**Hspb7 (Heat shock protein beta-7), Mus musculus [P35385]**

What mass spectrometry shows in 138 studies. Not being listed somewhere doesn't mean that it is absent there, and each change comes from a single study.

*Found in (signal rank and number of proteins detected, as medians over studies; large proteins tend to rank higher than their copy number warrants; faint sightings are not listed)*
  soleus muscle	#180 of 2700 (9 studies, middle half 160 to 240)
  large intestine	#310 of 7300 (1 study)
  aortic root	#280 of 2400 (1 study)
  flexor digitorum brevis muscle	#240 of 1700 (1 study)
  left ventricle	#500 of 4700 (6 studies, 350 to 660)
  extensor digitorum longus muscle	#430 of 3400 (2 studies, 390 to 470)
  heart left ventricle	#400 of 2900 (7 studies, 320 to 1600)
  heart	#480 of 3400 (35 studies, middle half 400 to 670)
  gastrocnemius muscle	#460 of 3100 (6 studies, 150 to 860)
  diaphragm	#650 of 6100 (1 study)
  cardiac outflow tract	#660 of 6200 (1 study)
  right ventricle	#600 of 4800 (4 studies, 410 to 820)
  heart infarct border zone	#470 of 2900 (1 study)
  left atrium	#630 of 5300 (2 studies, 330 to 930)
  tibialis anterior muscle	#380 of 1900 (4 studies, 200 to 490)
  right atrium	#660 of 5500 (2 studies, 560 to 750)
  colon (Mus musculus with Citrobacter rodentium)	#650 of 4700 (1 study)
  pericytes	#700 of 5000 (1 study)
  aorta	#540 of 2800 (6 studies, 370 to 770)
  thoracic aorta	#950 of 7900 (1 study)
  skeletal muscle fibers	#420 of 1500 (3 studies, 330 to 430)
  skeletal muscle	#620 of 3200 (17 studies, middle half 350 to 810)
  quadriceps muscle	#610 of 3100 (3 studies, 540 to 850)
  muscle-tendon junction	#680 of 3400 (1 study)
  forepaw	#560 of 1800 (1 study)
  tendon	#820 of 3600 (1 study)
  superior mesenteric artery	#760 of 2400 (1 study)
  cardiomyocytes	#750 of 1800 (3 studies, 350 to 1100)
  triceps brachii muscle	#860 of 2000 (1 study)
  C2C12 myotubes	#1200 of 3600 (3 studies, 280 to 3000)
  rectus femoris muscle	#1100 of 2700 (1 study)
  muscle	#1400 of 3500 (2 studies, 1000 to 1700)
  aortic arch	#1100 of 1900 (2 studies, 1000 to 1200)
  back skin	#1500 of 3600 (1 study)
  granulosa cells	#1500 of 3200 (1 study)
  stomach	#2600 of 7700 (3 studies, 560 to 2600)
  colon	#1900 of 3400 (11 studies, middle half 1400 to 2100)
  lung	#3200 of 8400 (5 studies, 2400 to 5900)
  cecum	#2300 of 4200 (1 study)
  muscle stem cells	#3200 of 6900 (1 study)
  intestine	#3400 of 7800 (2 studies, 3200 to 3600)
  BV-2 cells	#3100 of 6100 (2 studies, 2800 to 3400)
  visceral adipose tissue	#3600 of 6400 (2 studies, 1600 to 5500)
  tenocytes	#3800 of 6200 (1 study)
  sciatic nerve	#4400 of 6800 (2 studies, 3900 to 4900)
  neuroblastoma tumor	#5300 of 8200 (2 studies, 4200 to 6300)

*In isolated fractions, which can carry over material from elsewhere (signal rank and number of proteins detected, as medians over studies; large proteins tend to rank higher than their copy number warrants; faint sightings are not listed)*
  skeletal muscle, insoluble fraction	#150 of 1800 (1 study)
  skeletal muscle, soluble fraction	#280 of 3100 (1 study)
  heart, decellularized extracellular matrix	#480 of 2600 (1 study)
  skeletal muscle, cytosol	#420 of 1500 (1 study)
  heart, membranes	#1300 of 4900 (1 study)
  lung, nuclear extract	#2000 of 7400 (1 study)

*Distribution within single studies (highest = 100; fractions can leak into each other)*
  left ventricle 100, right ventricle 61, right atrium 55, left atrium 42
  heart 100, skeletal muscle 62, large intestine 14, stomach 8, down to gonadal adipose tissue 1
  paw skin 100, sciatic nerve 49

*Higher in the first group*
  angiotensin II infusion vs no angiotensin II, in control mice — whole aorta of Srf-floxed mice treated with tamoxifen — 1.5× (n=6)
  voluntary wheel running vs sedentary, male mice at ZT4 — biceps femoris muscle of young mice — 1.9× (n=3)
  voluntary wheel running vs sedentary, female mice at ZT16 — biceps femoris muscle of young mice — 2.1× (n=3)
  muscle-specific Taz knockout vs wild type, both on high-fat control diet — gastrocnemius muscle of adult male mice — 1.6× (n=5)
  muscle-specific Taz knockout vs wild type, both on high-fat diet with fish oil — gastrocnemius muscle of adult male mice — 1.6× (n=4)
  COX10 knockout vs wild type — gastrocnemius muscle of adult male mice — 3.1× (n=3)
  Bud23 knockout (Mck-Cre) vs Cre-negative littermate control — hearts of 26-day-old Bud23 fl/fl mice — 1.7× (n=3)
  heterozygous Chchd10 mutant knock-in vs wild type — heart tissue of mice — 2× (n=4)
  cardiac-specific Cox10 knockout vs wild type — heart of young mice — 1.6× (n=5)
  AAV wild-type Rbm20 vs PBS, in wild-type mice — hearts of mice — 1.7× (n=4)
  Rbm20-R636Q homozygous (DCM) vs wild type, both given PBS — hearts of mice — 1.7× (n=4)
  Rbm20 P635L knock-in vs wild type — NP-40 soluble fraction of left ventricles of 14-17 week old mice — 1.6× (n=6)
  Rbm20 R636Q knock-in vs wild type — NP-40 soluble fraction of left ventricles of 14-17 week old mice — 1.5× (n=6)
  ERK inhibitor (24 h) vs DMSO — primary myoblasts isolated from mouse gastrocnemius muscle and expanded in culture — 5.4× (n=3)

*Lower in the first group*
  high-fat diet vs normal chow diet — aorta arch of adult male Ldlr-/- mice — 1.8× (n=5)
  high-fat diet vs regular chow diet, 3 months — aorta of Ldlr-deficient mice — 1.7× (n=4)
  sorafenib vs DMSO — C2C12 mouse myotubes — 4.7× (n=3)
  Ssbp1 knockout vs control — ultrapure mitochondria isolated from hearts of 17-week-old mice — 1.8× (n=5)
  LPS (12 h) vs untreated — immortalised bone marrow-derived macrophages (iBMDM) from mice, control sgRNA — 1.6× (n=4)
  p300/CBP double knockout (day 3) vs wild type — tibialis anterior skeletal muscle of adult mice — 1.7× (n=3)

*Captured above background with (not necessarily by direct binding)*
  titin-BioID knock-in vs wild type — streptavidin pull-downs from quadriceps muscle of adult mice — 6.5× (n=3)

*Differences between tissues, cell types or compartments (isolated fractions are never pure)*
  distal vs proximal colon epithelium — Mus musculus — 2.8× higher (n=4)
  left atrium vs left ventricle — heart tissue of mice — 2.4× lower (n=3)